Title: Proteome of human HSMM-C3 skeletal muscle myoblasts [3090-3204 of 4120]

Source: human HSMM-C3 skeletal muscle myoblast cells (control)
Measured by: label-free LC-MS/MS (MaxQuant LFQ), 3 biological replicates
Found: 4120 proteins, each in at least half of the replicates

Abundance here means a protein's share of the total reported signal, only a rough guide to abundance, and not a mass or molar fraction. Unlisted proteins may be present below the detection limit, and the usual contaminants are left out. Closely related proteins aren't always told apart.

gene	protein_name	abundance (ppm)	found_in
PTDSS2	Phosphatidylserine synthase 2	9.7	3/3
POLR2L	DNA-directed RNA polymerases I, II, and III subunit RPABC5	9.6	3/3
MRPL55	Large ribosomal subunit protein mL55	9.6	3/3
TXNDC9	Thioredoxin domain-containing protein 9	9.6	3/3
MLYCD	Malonyl-CoA decarboxylase, mitochondrial	9.6	3/3
MPZL1	Myelin protein zero-like protein 1	9.6	3/3
MTA3	Metastasis-associated protein MTA3	9.6	3/3
PUM1	Pumilio homolog 1	9.6	3/3
TSPAN31/TSPAN13	Tetraspanin-31	9.6	3/3
ARHGEF6	Rho guanine nucleotide exchange factor 6	9.6	3/3
IPO8	Importin-8	9.6	3/3
IRF2BP2	Interferon regulatory factor 2-binding protein 2	9.5	3/3
GOPC	Golgi-associated PDZ and coiled-coil motif-containing protein	9.5	3/3
NOC4L	Nucleolar complex protein 4 homolog	9.5	3/3
CD276	CD276 antigen	9.5	3/3
PRORP	Mitochondrial ribonuclease P catalytic subunit	9.5	3/3
PREPL	Prolyl endopeptidase-like	9.5	3/3
ARIH1	E3 ubiquitin-protein ligase ARIH1	9.4	2/3
USP16	Ubiquitin carboxyl-terminal hydrolase 16	9.4	3/3
TTYH3	Protein tweety homolog 3	9.4	3/3
DECR2	Peroxisomal 2,4-dienoyl-CoA reductase [(3E)-enoyl-CoA-producing]	9.4	3/3
DDX52	Probable ATP-dependent RNA helicase DDX52	9.4	3/3
SP1	Transcription factor Sp1	9.4	3/3
AGFG1	Arf-GAP domain and FG repeat-containing protein 1	9.4	3/3
ASPSCR1	Tether containing UBX domain for GLUT4	9.4	3/3
FAM20B	Glycosaminoglycan xylosylkinase	9.4	3/3
TRMT6	tRNA (adenine(58)-N(1))-methyltransferase non-catalytic subunit TRM6	9.4	2/3
COQ9	Ubiquinone biosynthesis protein COQ9, mitochondrial	9.4	2/3
NFYC	Nuclear transcription factor Y subunit gamma	9.4	3/3
PAIP1	Polyadenylate-binding protein-interacting protein 1	9.4	2/3
PRPF38B	Pre-mRNA-splicing factor 38B	9.4	3/3
ALG8	Dolichyl pyrophosphate Glc1Man9GlcNAc2 alpha-1,3-glucosyltransferase	9.4	3/3
SLC25A15	Mitochondrial ornithine transporter 1	9.4	3/3
RUNX1	Runt-related transcription factor 1	9.3	3/3
ZC3HAV1L	Zinc finger CCCH-type antiviral protein 1-like	9.3	3/3
EI24	Etoposide-induced protein 2.4 homolog	9.3	2/3
NEMF	Ribosome quality control complex subunit NEMF	9.3	2/3
CHCHD1	Small ribosomal subunit protein mS37	9.3	3/3
CCNT1	Cyclin-T1	9.3	3/3
SNX9	Sorting nexin-9	9.3	3/3
INCENP	Inner centromere protein	9.3	3/3
LRRC8A	Volume-regulated anion channel subunit LRRC8A	9.2	3/3
DNASE2	Deoxyribonuclease-2-alpha	9.2	3/3
HMGN1	Non-histone chromosomal protein HMG-14	9.2	2/3
NLE1	Notchless protein homolog 1	9.2	3/3
PFDN4	Prefoldin subunit 4	9.2	3/3
UBE4A	Ubiquitin conjugation factor E4 A	9.2	2/3
PCF11	Pre-mRNA cleavage complex 2 protein Pcf11	9.2	3/3
B3GLCT	Beta-1,3-glucosyltransferase	9.2	3/3
RABL6	Rab-like protein 6	9.2	3/3
GHDC	GH3 domain-containing protein	9.2	3/3
OCIAD2	OCIA domain-containing protein 2	9.2	3/3
DIMT1	Dimethyladenosine transferase	9.2	3/3
DYSF	Dysferlin	9.1	3/3
BTN2A1	Butyrophilin subfamily 2 member A1	9.1	3/3
ASAH1	Acid ceramidase	9.1	3/3
DDA1	DET1- and DDB1-associated protein 1	9.1	3/3
MRPL33	Large ribosomal subunit protein bL33m	9.1	3/3
MTMR6	Phosphatidylinositol-3,5-bisphosphate 3-phosphatase MTMR6	9	3/3
DHX38	Pre-mRNA-splicing factor ATP-dependent RNA helicase PRP16	9	3/3
ARL2	ADP-ribosylation factor-like protein 2	9	2/3
EPN1	Epsin-1	9	3/3
UBLCP1	Ubiquitin-like domain-containing CTD phosphatase 1	9	3/3
MARCHF5	E3 ubiquitin-protein ligase MARCHF5	9	2/3
ACAD8	Isobutyryl-CoA dehydrogenase, mitochondrial	9	3/3
RNMT	mRNA cap guanine-N(7) methyltransferase	9	3/3
CD58	Lymphocyte function-associated antigen 3	9	3/3
ACTR1B	Beta-centractin	9	2/3
DIS3	Exosome complex exonuclease RRP44	9	3/3
MOSPD2	Motile sperm domain-containing protein 2	9	3/3
PSME3IP1	PSME3-interacting protein	8.9	3/3
ITPRIP	Inositol 1,4,5-trisphosphate receptor-interacting protein	8.9	3/3
SRPK2	SRSF protein kinase 2	8.9	3/3
GUK1	Guanylate kinase	8.9	3/3
GPAT4	Glycerol-3-phosphate acyltransferase 4	8.9	3/3
AKAP8L	A-kinase anchor protein 8-like	8.9	3/3
SNX27	Sorting nexin-27	8.9	3/3
RAP2C	Ras-related protein Rap-2c	8.9	3/3
B4GALT5	Beta-1,4-galactosyltransferase 5	8.9	2/3
ARHGEF12	Rho guanine nucleotide exchange factor 12	8.9	3/3
ARID1B	AT-rich interactive domain-containing protein 1B	8.9	3/3
MEAK7	MTOR-associated protein MEAK7	8.9	3/3
COTL1	Coactosin-like protein	8.9	3/3
CRMP1	Dihydropyrimidinase-related protein 1	8.9	3/3
COMMD2	COMM domain-containing protein 2	8.9	3/3
TTC1	Tetratricopeptide repeat protein 1	8.8	3/3
TCIRG1	V-type proton ATPase 116 kDa subunit a 3	8.8	3/3
NTPCR	Cancer-related nucleoside-triphosphatase	8.8	3/3
MRPS10	Small ribosomal subunit protein uS10m	8.8	3/3
STRN	Striatin	8.8	3/3
SVIL	Supervillin	8.8	2/3
NSA2	Ribosome biogenesis protein NSA2 homolog	8.8	3/3
SMAD2	Mothers against decapentaplegic homolog 2	8.8	3/3
CCDC6	Coiled-coil domain-containing protein 6	8.8	3/3
MAPK14	Mitogen-activated protein kinase 14	8.8	3/3
JUN	Transcription factor Jun	8.8	3/3
SELENOI	Ethanolaminephosphotransferase 1	8.8	3/3
SEC16A	Protein transport protein Sec16A	8.8	3/3
SERPINB7	Serpin B7	8.8	3/3
MRI1	Methylthioribose-1-phosphate isomerase	8.8	2/3
ZNF143	Zinc finger protein 143	8.8	3/3
ALG10B/ALG10	Dol-P-Glc:Glc(2)Man(9)GlcNAc(2)-PP-Dol alpha-1,2-glucosyltransferase	8.7	3/3
PTPN12	Tyrosine-protein phosphatase non-receptor type 12	8.7	2/3
ATP6AP2	Renin receptor	8.7	3/3
TNC	Tenascin	8.7	3/3
NAV2	Neuron navigator 2	8.7	2/3
VAMP7	Vesicle-associated membrane protein 7	8.7	2/3
BAIAP2	BAR/IMD domain-containing adapter protein 2	8.7	3/3
CD63	CD63 antigen	8.7	3/3
NXT1/NXT2	NTF2-related export protein 1	8.7	3/3
TIMM10B	Mitochondrial import inner membrane translocase subunit Tim10 B	8.6	3/3
PCYT2	Ethanolamine-phosphate cytidylyltransferase	8.6	2/3
ARL8A	ADP-ribosylation factor-like protein 8A	8.6	3/3
KDM3A	Lysine-specific demethylase 3A	8.5	3/3
ANO6	Anoctamin-6	8.5	3/3